== Proteome of the oxytetracycline-hyperproducing Streptomyces rimosus strain HP126 [1-262 of 1573] ==

HP126 is a classically mutagenized derivative of Streptomyces rimosus ATCC 10970 that makes far more of the polyketide antibiotic oxytetracycline than its parent. It carries many mutations, including large genomic rearrangements. Cells were grown on a mannitol-based minimal medium and harvested at 24 h, in the main production phase. Whole-cell protein was measured by label-free LC-MS/MS.

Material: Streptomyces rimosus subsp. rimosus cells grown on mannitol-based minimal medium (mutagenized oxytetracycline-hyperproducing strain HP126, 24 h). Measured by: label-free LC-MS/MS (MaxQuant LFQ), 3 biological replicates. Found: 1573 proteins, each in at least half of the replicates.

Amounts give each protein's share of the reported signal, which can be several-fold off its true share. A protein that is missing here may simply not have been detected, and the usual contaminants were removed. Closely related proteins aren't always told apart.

gene or accession	protein	amount (%)
SRIMR7_22285	Elongation factor Tu	4.2
SRIMR7_31425	Glyceraldehyde-3-phosphate dehydrogenase 2	3.7
SRIMR7_16185	60 kDa chaperonin 2	2.4
SRIMR7_36300	Catalase HPII	1.9
SRIMR7_22605	60 kDa chaperonin 1	1.8
SRIMR7_10430	DNA protection during starvation protein	1.7
SRIMR7_11630	Ketol-acid reductoisomerase	1.5
SRIMR7_22600	10 kDa chaperonin	1.2
SRIMR7_31430	Phosphoglycerate kinase	1.2
SRIMR7_31475	Transaldolase	1.2
SRIMR7_10545	Polyribonucleotide nucleotidyltransferase	1
SRIMR7_24605	Enolase	1
SRIMR7_22280	Elongation factor G	0.92
SRIMR7_16790	Phosphate-binding protein PstS 3 precursor	0.9
SRIMR7_16605	Putative thiosulfate sulfurtransferase	0.9
SRIMR7_31480	Transketolase	0.86
SRIMR7_20705	Chaperone protein DnaK	0.81
SRIMR7_05100	Transketolase 2	0.77
SRIMR7_21850	Cold shock-like protein 7.0	0.76
SRIMR7_12570	ATP synthase subunit alpha	0.75
SRIMR7_22250	50S ribosomal protein L7/L12	0.75
SRIMR7_12560	ATP synthase subunit beta	0.73
SRIMR7_31195	S1 motif domain-containing protein	0.7
SRIMR7_25465	DNA-binding protein HU	0.7
SRIMR7_22260	DNA-directed RNA polymerase subunit beta	0.7
SRIMR7_22255	DNA-directed RNA polymerase subunit beta	0.69
SRIMR7_08835	Aconitate hydratase	0.67
SRIMR7_30005	Glutamine synthetase	0.65
SRIMR7_11625	D-3-phosphoglycerate dehydrogenase	0.64
SRIMR7_17110	ATP-dependent Clp protease ATP-binding subunit ClpC1	0.61
SRIMR7_11620	PRC-barrel domain protein	0.6
SRIMR7_40195	Cupin domain protein	0.58
SRIMR7_26445	Citrate synthase 1	0.57
SRIMR7_33780	Isocitrate dehydrogenase	0.57
SRIMR7_24450	Phosphoenolpyruvate carboxylase	0.55
SRIMR7_11025	30S ribosomal protein S2	0.55
SRIMR7_08570	Putative cysteine protease YraA	0.54
SRIMR7_20795	Fructose-bisphosphate aldolase	0.49
SRIMR7_22405	30S ribosomal protein S5	0.48
SRIMR7_30080	Dihydrolipoyllysine-residue acetyltransferase component of pyruvate dehydrogenase complex	0.45
SRIMR7_27045	Trigger factor	0.44
SRIMR7_04765	Major membrane protein I	0.44
SRIMR7_34435	S-adenosylmethionine synthase	0.42
SRIMR7_22455	DNA-directed RNA polymerase subunit alpha	0.41
SRIMR7_11020	Elongation factor Ts	0.41
SRIMR7_16265	General stress protein 16U	0.4
SRIMR7_08380	DUF2795 domain-containing protein	0.4
SRIMR7_12920	Multifunctional 2-oxoglutarate metabolism enzyme	0.39
SRIMR7_15375	Malate dehydrogenase	0.39
SRIMR7_31470	Glucose-6-phosphate 1-dehydrogenase	0.38
SRIMR7_04760	Major membrane protein I	0.36
SRIMR7_01150	F420-dependent glucose-6-phosphate dehydrogenase	0.36
SRIMR7_22395	50S ribosomal protein L6	0.36
SRIMR7_22325	50S ribosomal protein L4	0.33
SRIMR7_22235	50S ribosomal protein L1	0.32
SRIMR7_19795	Peptidyl-prolyl cis-trans isomerase B	0.32
SRIMR7_31435	Triosephosphate isomerase	0.32
SRIMR7_08160	Putative thiamine pyrophosphate-containing protein YdaP	0.31
SRIMR7_02420	Multifunctional cyclase-dehydratase-3-O-methyl transferase TcmN	0.31
SRIMR7_26950	Superoxide dismutase	0.31
SRIMR7_12275	Pyruvate kinase	0.3
SRIMR7_36680	DUF2795 domain-containing protein	0.29
SRIMR7_08145	Formaldehyde dismutase	0.29
SRIMR7_28265	Pyruvate dehydrogenase E1 component	0.28
SRIMR7_27420	Peroxiredoxin OsmC	0.28
SRIMR7_25120	Adenosylhomocysteinase	0.27
SRIMR7_33405	Proteasome-associated ATPase	0.27
SRIMR7_17305	ATP-dependent zinc metalloprotease FtsH	0.26
SRIMR7_30085	Dihydrolipoyl dehydrogenase	0.26
SRIMR7_11110	30S ribosomal protein S16	0.26
SRIMR7_36690	putative oxidoreductase YghA	0.26
SRIMR7_14025	Oligopeptide-binding protein OppA precursor	0.26
SRIMR7_19730	6-phosphogluconate dehydrogenase, decarboxylating	0.26
SRIMR7_22320	50S ribosomal protein L3	0.25
SRIMR7_22275	30S ribosomal protein S7	0.25
SRIMR7_22380	50S ribosomal protein L5	0.25
SRIMR7_30090	Cytosol aminopeptidase	0.25
SRIMR7_36310	27 kDa antigen Cfp30B	0.24
SRIMR7_05455	Succinate-semialdehyde dehydrogenase	0.24
SRIMR7_22335	50S ribosomal protein L2	0.24
SRIMR7_30450	Bacterioferritin	0.24
SRIMR7_16200	Threonine synthase	0.23
SRIMR7_31465	Glucose-6-phosphate dehydrogenase subunit	0.23
SRIMR7_16610	alpha-amylase	0.23
SRIMR7_04005	Hypoxic response protein 1	0.23
SRIMR7_06820	putative oxidoreductase	0.22
SRIMR7_19580	30S ribosomal protein S6	0.22
SRIMR7_22680	putative oxidoreductase	0.22
SRIMR7_22460	50S ribosomal protein L17	0.22
SRIMR7_11350	DNA-binding protein	0.22
SRIMR7_22485	50S ribosomal protein L13	0.22
SRIMR7_35840	D-glycero-alpha-D-manno-heptose 1-phosphate guanylyltransferase	0.22
SRIMR7_10715	Translation initiation factor IF-2	0.21
SRIMR7_35810	Phosphoenolpyruvate-protein phosphotransferase	0.21
SRIMR7_15935	Phosphoserine aminotransferase	0.21
SRIMR7_34745	Acryloyl-CoA reductase electron transfer subunit beta	0.2
SRIMR7_14030	GTP-binding protein TypA/BipA	0.19
SRIMR7_15455	Succinyl-CoA ligase	0.19
SRIMR7_16765	Heparin-binding hemagglutinin	0.19
SRIMR7_22490	30S ribosomal protein S9	0.19
SRIMR7_16805	Phosphate import ATP-binding protein PstB	0.19
SRIMR7_22245	50S ribosomal protein L10	0.19
SRIMR7_22315	30S ribosomal protein S10	0.18
SRIMR7_16410	2,3-bisphosphoglycerate-dependent phosphoglycerate mutase	0.18
SRIMR7_31450	Glucose-6-phosphate isomerase	0.18
SRIMR7_27050	ATP-dependent Clp protease proteolytic subunit 1	0.18
SRIMR7_19565	50S ribosomal protein L9	0.17
SRIMR7_18110	Aspartokinase	0.17
SRIMR7_34415	30S ribosomal protein S13	0.17
SRIMR7_25090	Phosphomannomutase/phosphoglucomutase	0.17
SRIMR7_14950	N,N-diacetyllegionaminic acid synthase	0.17
SRIMR7_22225	hypothetical protein	0.17
SRIMR7_30960	Glutamate synthase	0.17
SRIMR7_22400	50S ribosomal protein L18	0.17
SRIMR7_11925	Serine hydroxymethyltransferase 2	0.17
SRIMR7_19790	Transcriptional regulator	0.17
SRIMR7_22350	30S ribosomal protein S3	0.17
SRIMR7_15425	Bifunctional purine biosynthesis protein PurH	0.16
SRIMR7_32335	Alanine dehydrogenase	0.16
SRIMR7_30440	Phospho-2-dehydro-3-deoxyheptonate aldolase	0.16
SRIMR7_22445	30S ribosomal protein S13	0.16
SRIMR7_36285	Peptide chain release factor 1	0.16
SRIMR7_22375	50S ribosomal protein L24	0.16
SRIMR7_22390	30S ribosomal protein S8	0.16
SRIMR7_28175	Acyl carrier protein	0.15
SRIMR7_31525	FeS cluster assembly protein SufD	0.15
SRIMR7_35150	PTS-dependent dihydroxyacetone kinase, ADP-binding subunit DhaL	0.15
SRIMR7_22210	Aspartate aminotransferase	0.15
SRIMR7_22345	50S ribosomal protein L22	0.15
SRIMR7_15450	Succinyl-CoA ligase	0.15
SRIMR7_30635	Cell division protein FtsZ	0.15
SRIMR7_17655	Uncharacterized protein	0.15
SRIMR7_26895	Aminopeptidase N	0.15
SRIMR7_19615	Inositol-3-phosphate synthase	0.15
SRIMR7_24470	50S ribosomal protein L25	0.15
SRIMR7_12640	hypothetical protein	0.15
SRIMR7_22415	50S ribosomal protein L15	0.14
SRIMR7_02480	Pentachlorophenol 4-monooxygenase	0.14
SRIMR7_19665	Thioredoxin reductase	0.14
SRIMR7_19750	DNA gyrase subunit A	0.14
SRIMR7_20860	Adenylosuccinate synthetase	0.14
SRIMR7_27055	ATP-dependent Clp protease proteolytic subunit 2	0.14
SRIMR7_19100	Xaa-Pro aminopeptidase 1	0.14
SRIMR7_08415	Decarbamoylnovobiocin carbamoyltransferase	0.14
SRIMR7_08140	F420-dependent glucose-6-phosphate dehydrogenase	0.14
SRIMR7_08615	Indole-3-glycerol phosphate synthase	0.14
SRIMR7_17385	NAD(P)H dehydrogenase (quinone)	0.14
SRIMR7_30285	Arsenite oxidase subunit AioB precursor	0.14
SRIMR7_22670	Inosine-5-monophosphate dehydrogenase	0.14
SRIMR7_12270	Acetate kinase	0.13
SRIMR7_25220	preprotein translocase subunit SecA	0.13
SRIMR7_10005	Peptidase M16 inactive domain protein	0.13
SRIMR7_22355	50S ribosomal protein L16	0.13
SRIMR7_13070	Superoxide dismutase	0.13
SRIMR7_32060	phosphoglyceromutase	0.13
SRIMR7_31105	Pyruvate kinase	0.13
SRIMR7_11580	3-isopropylmalate dehydrogenase	0.13
SRIMR7_09870	Potassium-transporting ATPase B chain	0.13
SRIMR7_02425	Long-chain-fatty-acid--CoA ligase	0.13
SRIMR7_18250	Methyltransferase type 11 domain-containing protein	0.13
SRIMR7_21075	Phosphoribosylformylglycinamidine synthase 2	0.13
SRIMR7_16195	Sulfur carrier protein CysO	0.13
SRIMR7_27610	Glycine--tRNA ligase	0.13
SRIMR7_20740	Chaperone protein ClpB	0.13
SRIMR7_15090	Succinate dehydrogenase flavoprotein subunit	0.13
SRIMR7_31535	ABC transporter domain-containing protein	0.13
SRIMR7_02440	Putative polyketide cyclase	0.13
SRIMR7_17685	Anti-sigma-B factor antagonist	0.12
SRIMR7_05105	NADH dehydrogenase	0.12
SRIMR7_22270	30S ribosomal protein S12	0.12
SRIMR7_25205	Light-repressed protein A	0.12
SRIMR7_18125	Nucleoid-associated protein	0.12
SRIMR7_26920	Aspartate-semialdehyde dehydrogenase	0.12
SRIMR7_13620	putative adenylyltransferase/sulfurtransferase MoeZ	0.12
SRIMR7_12580	ATP synthase subunit b	0.12
SRIMR7_27165	Ribonuclease E	0.12
SRIMR7_34520	Inosine-5-monophosphate dehydrogenase	0.12
SRIMR7_08050	Pyruvate dehydrogenase [ubiquinone]	0.12
SRIMR7_13685	ATP-binding protein	0.12
SRIMR7_08155	Phosphoglycolate phosphatase	0.12
SRIMR7_24475	Ribose-phosphate pyrophosphokinase	0.12
SRIMR7_16395	Phosphate-specific transport system accessory protein PhoU	0.12
SRIMR7_18690	Glutathione-regulated potassium-efflux system ancillary protein KefF	0.12
SRIMR7_20285	Methionine--tRNA ligase	0.12
SRIMR7_37310	Adenylosuccinate lyase	0.12
SRIMR7_27290	Leucine--tRNA ligase	0.12
SRIMR7_13035	NAD-dependent malic enzyme	0.11
SRIMR7_34290	30S ribosomal protein S4	0.11
SRIMR7_34200	Pyridoxal biosynthesis lyase PdxS	0.11
SRIMR7_39980	Inosamine-phosphate amidinotransferase 1	0.11
SRIMR7_12265	Phosphate acetyltransferase	0.11
SRIMR7_32320	CTP synthase	0.11
SRIMR7_39945	L-Lysine-8-amino-7-oxononanoate aminotransferase	0.11
SRIMR7_19460	Heme-binding protein	0.11
SRIMR7_14590	Cystathionine gamma-synthase	0.11
SRIMR7_31350	L-threonine 3-dehydrogenase	0.11
SRIMR7_22360	50S ribosomal protein L29	0.11
SRIMR7_36850	Uncharacterized protein	0.11
SRIMR7_26690	putative ABC transporter ATP-binding protein	0.11
SRIMR7_05210	Dodecin family protein	0.11
SRIMR7_22330	50S ribosomal protein L23	0.11
SRIMR7_10550	30S ribosomal protein S15	0.11
SRIMR7_10010	Protease 3 precursor	0.11
SRIMR7_15410	Bifunctional protein FolD protein	0.11
SRIMR7_28280	General stress protein 16U	0.1
SRIMR7_27175	50S ribosomal protein L27	0.1
SRIMR7_33985	Membrane lipoprotein TpN32 precursor	0.1
SRIMR7_12575	ATP synthase subunit delta	0.1
SRIMR7_28270	DUF3052 domain-containing protein	0.1
SRIMR7_17800	cAMP receptor protein	0.1
SRIMR7_22425	Adenylate kinase	0.1
SRIMR7_11460	Glutamate--tRNA ligase	0.1
SRIMR7_33635	Phenylalanine--tRNA ligase beta subunit	0.1
SRIMR7_13855	Ferredoxin	0.1
SRIMR7_31590	2,3,4,5-tetrahydropyridine-2,6-dicarboxylate N-succinyltransferase	0.1
SRIMR7_33420	Proteasome subunit beta precursor	0.099
SRIMR7_02485	Demethylspheroidene O-methyltransferase	0.099
SRIMR7_13250	Serine-protein kinase RsbW	0.099
SRIMR7_31340	2-dehydro-3-deoxygluconokinase	0.098
SRIMR7_19745	DNA gyrase subunit B, novobiocin-resistant	0.098
SRIMR7_14275	Alkyl hydroperoxide reductase AhpD	0.098
SRIMR7_22450	30S ribosomal protein S11	0.096
SRIMR7_11640	Acetolactate synthase large subunit IlvB1	0.096
SRIMR7_17765	Acetyl-coenzyme A synthetase	0.095
SRIMR7_07235	Malyl-CoA lyase	0.095
SRIMR7_27075	Valine--tRNA ligase	0.095
SRIMR7_20435	General stress protein 16U	0.095
SRIMR7_34310	Alanine--tRNA ligase	0.094
SRIMR7_38475	Secreted protein	0.093
SRIMR7_27565	Protease PrtS precursor	0.093
SRIMR7_19150	Serine--tRNA ligase	0.09
SRIMR7_12260	Pyrophosphate--fructose 6-phosphate 1-phosphotransferase	0.089
SRIMR7_02435	Putative ketoacyl reductase	0.089
SRIMR7_34400	Carbamoyl-phosphate synthase large chain	0.089
SRIMR7_24480	Bifunctional protein GlmU	0.089
SRIMR7_02430	SnoaL-like domain-containing protein	0.087
SRIMR7_31460	6-phosphogluconolactonase	0.087
SRIMR7_12565	ATP synthase gamma chain	0.086
SRIMR7_34230	preprotein translocase subunit YajC	0.086
SRIMR7_27105	Rod shape-determining protein MreB	0.086
SRIMR7_20710	heat shock protein GrpE	0.086
SRIMR7_34360	Elongation factor P	0.085
SRIMR7_38245	3-oxoacyl-[acyl-carrier-protein] reductase FabG	0.084
SRIMR7_34740	Electron transfer flavoprotein subunit beta	0.084
SRIMR7_13630	dTDP-6-deoxy-L-talose 4-dehydrogenase (NAD(P)(+))	0.084
SRIMR7_11010	Ribosome-recycling factor	0.083
SRIMR7_30185	PspA/IM30 family protein	0.082
SRIMR7_33615	50S ribosomal protein L20	0.082
SRIMR7_13465	Uncharacterized protein	0.081
SRIMR7_33160	putative succinyl-diaminopimelate desuccinylase	0.081
SRIMR7_09885	DUF3710 domain-containing protein	0.08
SRIMR7_01755	Phenolphthiocerol synthesis polyketide synthase type I Pks15/1	0.079
SRIMR7_33425	Proteasome subunit alpha	0.079
SRIMR7_37235	DUF885 domain-containing protein	0.079
SRIMR7_13455	Bromoperoxidase-catalase	0.079
SRIMR7_22370	50S ribosomal protein L14	0.079
SRIMR7_08755	Peptidase propeptide and YPEB domain protein	0.079
SRIMR7_15685	GMP synthase [glutamine-hydrolyzing]	0.079
SRIMR7_21950	NADH-quinone oxidoreductase subunit 3	0.078
SRIMR7_07395	Stress response protein SCP2	0.076
SRIMR7_14740	Biotin carboxylase	0.076
SRIMR7_22495	Phosphoglucosamine mutase	0.075

The top of the list is made up of translation factors, chaperonins, glycolytic enzymes such as glyceraldehyde-3-phosphate dehydrogenase, phosphoglycerate kinase and enolase, and pentose phosphate enzymes, as is typical of a bacterial whole-cell proteome. Stress proteins such as catalase HPII and the starvation protein Dps are also abundant. Proteins were identified against the wild-type genome, so any protein whose sequence exists only in this mutant may be missed.